Title: Tubg1 (Tubulin gamma-1 chain), Rattus norvegicus

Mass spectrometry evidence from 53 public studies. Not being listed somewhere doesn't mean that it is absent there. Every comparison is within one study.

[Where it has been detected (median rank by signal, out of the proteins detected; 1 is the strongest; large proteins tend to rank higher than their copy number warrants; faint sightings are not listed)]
RCS cells [#700 of 3400 (1 study)]
PC12 cells [#1000 of 3600 (3 studies, 740 to 1300)]
primitive heart tube [#1500 of 7100 (1 study)]
heart primordium [#1600 of 7200 (1 study)]
INS-1E cells [#1600 of 6300 (2 studies, 1000 to 2100)]
astrocytes [#1300 of 3700 (1 study)]
C6 cells [#840 of 1300 (1 study)]
INS-1 cells [#1700 of 5000 (1 study)]
ovary [#1200 of 2400 (1 study)]
NR8383 cells [#2100 of 6000 (1 study)]
lung [#2000 of 5100 (3 studies, 1600 to 2500)]
spinal cord [#2200 of 5500 (4 studies, 1600 to 4900)]
cerebellum molecular layer [#2200 of 5100 (1 study)]
INS-1 832/13 cells [#1700 of 3200 (1 study)]
thymus [#1900 of 3800 (1 study)]
spleen [#1600 of 2600 (1 study)]
kidney [#2500 of 6200 (4 studies, 2000 to 3500)]
cerebellar white matter [#2200 of 4900 (1 study)]
testis [#1800 of 3000 (4 studies, 1500 to 2000)]
cardiac fibroblasts [#1900 of 2800 (1 study)]
brain [#2100 of 3400 (4 studies, 1800 to 3300)]
glomerulus [#2800 of 6200 (1 study)]
medial amygdala [#2400 of 4500 (1 study)]
neurointermediate lobe of pituitary [#3100 of 7400 (2 studies, 2900 to 3400)]
lateral septum [#2300 of 3800 (1 study)]
medial prefrontal cortex [#2500 of 4500 (1 study)]
hippocampus [#3000 of 6400 (4 studies, 2800 to 3500)]
cultured neuronal cells [#3000 of 6300 (1 study)]
trigeminal ganglion [#2700 of 4800 (1 study)]
cortical neurons [#2700 of 4700 (1 study)]
submandibular gland [#2700 of 4700 (1 study)]
oligodendrocyte precursor cells [#2300 of 3400 (1 study)]
skeletal muscle [#2400 of 3400 (1 study)]
heart [#3000 of 5500 (4 studies, 1700 to 3400)]
kidney tubules [#3100 of 5900 (1 study)]
cardiomyocytes [#2700 of 4200 (2 studies, 1900 to 3600)]
atrial cardiomyocytes [#2900 of 4400 (1 study)]
bone marrow mesenchymal stromal cells [#3700 of 7300 (1 study)]
left atrium [#3600 of 5600 (1 study)]
left ventricle [#3600 of 5400 (1 study)]
frontal cortex [#3800 of 5800 (2 studies, 3200 to 4400)]
right atrium [#3800 of 5700 (1 study)]

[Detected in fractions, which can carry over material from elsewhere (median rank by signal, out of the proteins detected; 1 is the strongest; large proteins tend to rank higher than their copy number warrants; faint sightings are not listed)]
brain, synaptic vesicles [#610 of 3200 (1 study)]
INS-1E cells, nucleus [#1600 of 9300 (1 study)]
INS-1E cells, cytoplasm [#1600 of 6800 (1 study)]
INS-1E cells, membranes [#1900 of 9300 (1 study)]

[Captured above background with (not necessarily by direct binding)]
vinculin pull-down vs IgG control [immunoprecipitates from cultured rat cardiomyocytes]: quantified only in Vinculin IP (n=3)

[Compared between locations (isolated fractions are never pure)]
nucleus vs total lysate [Rattus norvegicus INS-1E cells]: 1.8x higher (n=3)
testis vs kidney [Rattus norvegicus]: 1.6x higher (n=4)